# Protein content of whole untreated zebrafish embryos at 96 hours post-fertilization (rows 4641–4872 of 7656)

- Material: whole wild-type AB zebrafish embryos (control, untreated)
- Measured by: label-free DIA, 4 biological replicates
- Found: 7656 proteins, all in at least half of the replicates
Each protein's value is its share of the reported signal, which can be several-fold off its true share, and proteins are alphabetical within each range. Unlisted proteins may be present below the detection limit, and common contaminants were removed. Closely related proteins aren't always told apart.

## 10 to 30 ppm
- ago3a (Protein argonaute-3)
- aim1a (Absent in melanoma 1 protein isoform X1)
- amdhd1 (Probable imidazolonepropionase)
- ap3b2 (AP-3 complex subunit beta)
- aplp1 (Amyloid beta (A4) precursor-like protein 1)
- apoc1l (Apolipoprotein C-I)
- appl2 (DCC-interacting protein 13-beta)
- aqp11 (Aquaporin)
- ARAF (non-specific serine/threonine protein kinase)
- arhgef6 (Rho guanine nucleotide exchange factor 6 isoform X1)
- arnt2 (Aryl hydrocarbon receptor nuclear translocator 2)
- arpc5lb (Actin-related protein 2/3 complex subunit 5)
- asap2a (Arf-GAP with SH3 domain, ANK repeat and PH domain-containing protein 2 isoform X1)
- atp2b1a (Calcium-transporting ATPase)
- atp6ap1 (ATPase H+-transporting accessory protein 1b)
- banp (Protein BANP)
- baz1a (Bromodomain adjacent to zinc finger domain protein 1A isoform X1)
- brcc3 (Lys-63-specific deubiquitinase)
- c20orf20 (C20orf20 homolog (H. sapiens))
- cb168 (Nop14-like)
- cb395 (Acetyl-coenzyme A synthetase)
- cb924 (phosphoenolpyruvate carboxykinase (GTP))
- cbx6a (Chromobox protein homolog 6 isoform X1)
- ccnyl1 (Cyclin-Y-like protein 1)
- cdr2l (Cerebellar degeneration-related protein 2-like)
- cep120 (Centrosomal protein of 120 kDa)
- chadlb (Chondroadherin-like b)
- chchd2 (Coiled-coil-helix-coiled-coil-helix domain-containing 10)
- chuk (Inhibitor of nuclear factor kappa-B kinase subunit alpha)
- cirh1a (U3 small nucleolar RNA-associated protein 4 homolog isoform X1)
- cmtr1 (Cap-specific mRNA (nucleoside-2'-O-)-methyltransferase 1)
- cnpy1 (Protein canopy-1)
- coa1 (Cytochrome c oxidase assembly factor 1 homolog isoform X1)
- crabp1 (Cellular retinoic acid-binding protein)
- crabp1l (Cellular retinoic acid-binding protein 1b)
- creld2 (Cysteine-rich with EGF-like domain protein 2)
- cryba1c (BetaA1c-crystallin)
- crygm2d14 (Crystallin, gamma M2d14)
- cyp2aa4 (Cytochrome P450, family 2, subfamily AA, polypeptide 4 isoform X2)
- cyp7b1 (25-hydroxycholesterol 7-alpha-hydroxylase)
- ddrgk1 (DDRGK domain-containing protein 1)
- dgcr14 (Ess-2-splicing factor homolog)
- dnajc16l (DnaJ homolog subfamily C member 16)
- dysf (Dysferlin isoform X1)
- ef2 (E74-like factor 2b (ets domain transcription factor))
- ehd4 (EH domain-containing protein 4)
- eif4ebp3l (Eukaryotic translation initiation factor 4E-binding protein 3-like)
- elmo3 (Engulfment and cell motility protein 3 isoform X1)
- epb41a (Protein 4.1)
- erbb2ip (Erbin isoform X1)
- esyt2a (Extended synaptotagmin-2-A isoform X1)
- fabgl (Estradiol 17-beta-dehydrogenase 8)
- fam3c (Protein FAM3C)
- fam49ab (Family with sequence similarity 49 member A)
- fap (Dipeptidyl peptidase 4)
- fb15b04 (HIV-1 Tat interactive protein 2)
- fb48f12 (Cadherin 15, type 1, M-cadherin (myotubule))
- fb68f01 (Uncharacterized protein LOC678543)
- fb75b09 (Protein lin-7 homolog)
- fb82g02 (aminoacyl-tRNA hydrolase)
- fb98f01 (Nfyc protein)
- fc12b09 (Notchless protein homolog 1)
- fc14c11 (Flavin-containing monooxygenase)
- fc22c09 (Mediator of RNA polymerase II transcription subunit 16)
- fc30h09 (Fish-egg lectin-like isoform X1)
- fc38a11 (Ras homolog gene family, member Gc)
- fc38d04 (M-phase phosphoprotein 8)
- fc45f07 (Switch-associated protein 70)
- fd12b09 (Mitochondrial translational initiation factor 3)
- fk11d03 (Homeobox and leucine zipper encoding b)
- GAD65 (Glutamate decarboxylase 2)
- galm (Aldose 1-epimerase)
- gemin5 (Gem (nuclear organelle)-associated protein 5)
- golgb1 (Golgin subfamily B member 1)
- herc4 (HECT and RLD domain-containing E3 ubiquitin protein ligase 4)
- hexd (beta-N-acetylhexosaminidase)
- hsdl1 (Inactive hydroxysteroid dehydrogenase-like protein 1)
- im:7138354 (TBC domain-containing protein kinase-like protein)
- im:7150762 (non-specific serine/threonine protein kinase)
- im:7160392 (Uncharacterized protein LOC553299)
- inpp4a (phosphatidylinositol-3,4-bisphosphate 4-phosphatase)
- ints3 (Integrator complex subunit 3)
- l3mbtl1b (L3MBTL histone methyl-lysine-binding protein 1b)
- lect2l (Leukocyte cell-derived chemotaxin 2)
- lgi1b (Leucine-rich glioma-inactivated protein 1 precursor)
- lgtn (Eukaryotic translation initiation factor 2D)
- lnpkb (Endoplasmic reticulum junction formation protein lunapark-B)
- LOC100333521 (cathepsin X)
- LOC100333618 (RNA-binding motif, single-stranded-interacting protein 1-like)
- LOC100537803 (Plastin-2)
- LOC101886015 (Protein diaphanous homolog 1-like)
- LOC103909927 (Pregnancy zone protein-like)
- LOC108179091 (Stonustoxin subunit alpha-like)
- LOC110440104 (Syntaxin-10)
- LOC566102 (Enhancer of polycomb homolog)
- LOC797311 (succinyl-CoA:3-ketoacid coenzyme A transferase 1, mitochondrial-like isoform X1)
- lrp13 (Low-density lipoprotein receptor-related protein 2)
- lrrfip1a (Uncharacterized protein YFR016C isoform X1)
- macrod2 (O-acetyl-ADP-ribose deacetylase MACROD2 isoform X1)
- man1a1 (alpha-1,2-Mannosidase)
- man2a2 (Alpha-mannosidase)
- map3k4 (Mitogen-activated protein kinase kinase kinase 4)
- mcama (Cell surface glycoprotein MUC18)
- mdc1 (Mediator of DNA damage checkpoint 1)
- med24 (Mediator of RNA polymerase II transcription subunit 24)
- med4 (Mediator of RNA polymerase II transcription subunit 4)
- mios (GATOR2 complex protein MIOS)
- mslnb (Uncharacterized protein mslnb isoform X1)
- mt-nd4 (NADH-ubiquinone oxidoreductase chain 4)
- mtpn (Myotrophin)
- nfia (Nuclear factor 1)
- nmd3 (60S ribosomal export protein NMD3)
- NSMase (sphingomyelin phosphodiesterase)
- nufip2 (Nuclear FMR1-interacting protein 2)
- otc (Ornithine carbamoyltransferase, mitochondrial)
- pbk (Lymphokine-activated killer T-cell-originated protein kinase homolog)
- pbld2 (Phenazine biosynthesis-like protein domain containing 2)
- pcdh7b (Protocadherin 7b)
- pdxk (Pyridoxal kinase)
- perp (p53 apoptosis effector related to PMP-22)
- pfkla (ATP-dependent 6-phosphofructokinase)
- pip4k2ab (Phosphatidylinositol 5-phosphate 4-kinase type-2 alpha isoform X1)
- pitpnab (Phosphatidylinositol transfer protein alpha isoform)
- plxnb1a (Plexin-B1 isoform X1)
- polr1b (DNA-directed RNA polymerase I subunit RPA2)
- ppp2r5c (Serine/threonine protein phosphatase 2A regulatory subunit)
- ppp4r2a (Serine/threonine-protein phosphatase 4 regulatory subunit 2-A)
- PRIM2A (DNA primase large subunit)
- prkrip1 (PRKR-interacting protein 1 homolog)
- prpf4b (Serine/threonine-protein kinase PRP4 homolog)
- ptdss2 (Phosphatidylserine synthase 2)
- ptk7a (Protein tyrosine kinase 7a)
- ptpn4 (Tyrosine-protein phosphatase)
- pttg1ip (PTTG1-interacting protein b)
- pum2 (Pum-like protein)
- qtrt1 (Queuine tRNA-ribosyltransferase catalytic subunit 1)
- rabgap1 (Rab GTPase-activating protein 1 isoform X1)
- REM2 (GTP-binding protein REM 2)
- rerea (Arginine-glutamic acid dipeptide (RE) repeats a)
- rimoc1 (RAB7A-interacting MON1-CCZ1 complex subunit 1)
- rprd2 (Regulation of nuclear pre-mRNA domain containing 2)
- sb:cb1003 (Globoside alpha-1,3-N-acetylgalactosaminyltransferase 1, like 4)
- sdad1 (Protein SDA1 homolog)
- setdb2 (Histone-lysine N-methyltransferase SETDB2)
- si:ch211-10a23.2 (Galectin)
- si:ch211-134n17.3 (Adseverin)
- si:ch211-194d6.2 (General transcription factor IIE subunit 1)
- si:ch211-237l4.5 (Procollagen C-endopeptidase enhancer a)
- si:ch211-263k4.2 (PR domain zinc finger protein 16 isoform X1)
- si:ch211-59d13.2 (Solute carrier family 12 member 5 isoform X1)
- si:dkey-286f3.7 (LAS1-like ribosome biogenesis factor)
- si:dkey-66i24.7 (Si:dkey-66i24.7)
- si:dkeyp-36f5.3 (RCC1-like G exchanging factor-like protein)
- si:dkeyp-50f7.2 (Si:dkeyp-50f7.2)
- si:dkeyp-69c1.6 (BUD13 homolog)
- si:zc101n13.5 (Amino acid transporter)
- sin3ab (Paired amphipathic helix protein Sin3a isoform X1)
- slc25a42 (Mitochondrial coenzyme A transporter SLC25A42)
- slc2a3a (Solute carrier family 2, facilitated glucose transporter member 3 isoform X1)
- slc38a3a (Sodium-coupled neutral amino acid transporter 3)
- snrpc (U1 small nuclear ribonucleoprotein C)
- sp3 (Sp3a transcription factor)
- spcs2 (Signal peptidase complex subunit 2)
- sprx (Sushi repeat-containing protein SRPX precursor)
- supt20 (SPT20 homolog, SAGA complex component)
- tab1 (TGF-beta-activated kinase 1 and MAP3K7-binding protein 1)
- tbc1d13 (TBC1 domain family member 13)
- TCTE1L (Dynein light chain Tctex-type 3)
- tma16 (Translation machinery-associated protein 16)
- tmem260 (Transmembrane protein 260)
- tmem63ba (CSC1-like protein 2 isoform X1)
- tmtc3 (dolichyl-phosphate-mannose--protein mannosyltransferase)
- tnikb (TRAF2 and NCK-interacting protein kinase isoform X1)
- tnnt2e (Troponin T2e, cardiac isoform X1)
- tsen54 (tRNA-splicing endonuclease subunit Sen54 isoform X1)
- tubb2a (Tubulin beta chain)
- ubxd1 (UBX domain protein 6)
- usp48 (Ubiquitin carboxyl-terminal hydrolase 48)
- vps33b (Vacuolar protein sorting-associated protein 33B)
- vsx1/vsx2 (Visual system homeobox 1)
- wipi2 (WD repeat domain phosphoinositide-interacting protein 2)
- wu:fb14b06 (Ubiquinone biosynthesis O-methyltransferase, mitochondrial)
- wu:fb49g10 (Uncharacterized protein LOC436695)
- wu:fb51a11 (Pank1b protein)
- wu:fb59h12 (Acyl-coenzyme A oxidase)
- wu:fb77d11 (Vacuolar protein sorting-associated protein 53 homolog)
- wu:fb78f07 (Zinc finger CCCH domain-containing protein 13 isoform X1)
- wu:fc11b08 (L-threonine 3-dehydrogenase, mitochondrial)
- wu:fc34a11 (Trafficking protein particle complex subunit 5)
- wu:fc92c07 (Activating transcription factor 1)
- wu:fe02e04 (Protein SSXT isoform 1)
- wu:fi11h10 (6-phosphofructo-2-kinase/fructose-2, 6-biphosphatase 1 isoform X1)
- wu:fj36c03 (Renin receptor)
- zdhhc8b (Palmitoyltransferase ZDHHC8B)
- zfpl1 (Zinc finger protein-like 1)
- zgc:100903 (Phospholipid transfer protein)
- zgc:100942 (Guanine nucleotide binding protein (G protein), alpha 15 (Gq class) isoform X1)
- zgc:103654 (Zgc:103654)
- zgc:110300 (Cytochrome c oxidase assembly protein COX16 homolog, mitochondrial)
- zgc:111899 (Cul1b protein)
- zgc:113084 (Nucleophosmin/nucleoplasmin, 3)
- zgc:113320 (Rapunzel 4)
- zgc:113420 (Inactive serine/threonine-protein kinase VRK3)
- zgc:123046 (60 kDa SS-A/Ro ribonucleoprotein)
- zgc:153296 (Triokinase/FMN cyclase)
- zgc:153556 (COMM domain-containing 4)
- zgc:153664 (28S ribosomal protein S14, mitochondrial)
- zgc:153967 (RING-type E3 ubiquitin transferase)
- zgc:154012 (Integrator complex subunit 9)
- zgc:154069 (Oxysterol-binding protein)
- zgc:158423 (Uncharacterized protein LOC790938)
- zgc:55343 (Tubulin--tyrosine ligase-like protein 12)
- zgc:55452 (Ubiquitin-conjugating enzyme)
- zgc:55549 (Condensin-2 complex subunit D3)
- zgc:63565 (RAB11a, member RAS oncogene family, like)
- zgc:63649 (HECT-type E3 ubiquitin transferase)
- zgc:63914 (WAS/WASL-interacting protein family member 2)
- zgc:64163 (Transcription elongation factor 1 homolog)
- zgc:65802 (Carboxypeptidase)
- zgc:73265 (Polyadenylate-binding protein-interacting protein 2B)
- zgc:76963 (Cytochrome b5 type B)
- zgc:77127 (Thioredoxin 2)
- zgc:77346 (Protein zer-1 homolog)
- zgc:77437 (Tyrosine-protein phosphatase non-receptor type 12)
- zgc:86598 (Casein kinase II alpha 1 subunit isoform X1)
- zgc:86740 (IMP U3 small nucleolar ribonucleoprotein 4)
- zgc:92062 (RNA-binding motif protein 34)
- zgc:92148 (DnaJ heat shock protein family (Hsp40) member B6a)
- zgc:92307 (Ubiquitin-conjugating enzyme E2 R2)
- zgc:92674 (Ependymin related protein 1)
- zmp:0000000881 (CBL-interacting serine/threonine-protein kinase 25-like)
- zswim8 (Zinc finger SWIM domain-containing protein 8 isoform X1)